**LOC100422791 (Nascent polypeptide-associated complex subunit beta) in Zea mays**

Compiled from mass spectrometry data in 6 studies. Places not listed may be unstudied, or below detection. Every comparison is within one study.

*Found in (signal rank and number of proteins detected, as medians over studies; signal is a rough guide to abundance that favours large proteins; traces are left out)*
- leaf (Zea mays with Bipolaris maydis)  #300 of 680 (1 study)
- root  #800 of 3100 (2 studies, 390 to 1200)
- leaf  #670 of 1600 (2 studies, 310 to 1000)

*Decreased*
- RuBisCO-depleted leaf extracts of maize inbred B73 | drought (10 days) vs well-watered, in inbred B73 | 3x (n=3)